Arabidopsis thaliana At4g12310 (cytochrome P450, family 706, subfamily A, polypeptide 5)

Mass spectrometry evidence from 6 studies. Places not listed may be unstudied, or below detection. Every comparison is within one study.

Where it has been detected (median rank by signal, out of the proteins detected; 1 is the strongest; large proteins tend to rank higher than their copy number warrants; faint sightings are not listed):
- leaf epidermis	rank 1500 of 3700 (1 study)
- leaf epidermis (Arabidopsis thaliana with Fusarium graminearum)	rank 1500 of 3600 (1 study)
- shoot	rank 2400 of 6100 (2 studies, 1600 to 3100)
- whole plant	rank 3300 of 5500 (2 studies, 2900 to 3700)

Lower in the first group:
- pNHP1 line vs wild type — leaves of 28-day-old Arabidopsis thaliana plants — 1.8x (n=3)
- pNHP2 line vs wild type — leaves of 28-day-old Arabidopsis thaliana plants — 2.1x (n=3)
- nitrogen starvation vs control with nitrogen, in atg7 knockout — Arabidopsis thaliana plants — 2.6x (n=4)